**3-hydroxyisobutyryl-CoA hydrolase, mitochondrial (APZ42_015807), Daphnia magna**

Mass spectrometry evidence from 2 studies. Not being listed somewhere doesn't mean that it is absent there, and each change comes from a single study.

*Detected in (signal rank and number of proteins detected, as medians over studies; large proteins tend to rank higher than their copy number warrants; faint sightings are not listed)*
whole body | no. 1000 of 4400 (1 study)
gut | no. 1300 of 5000 (1 study)
whole organism | no. 1400 of 2300 (1 study)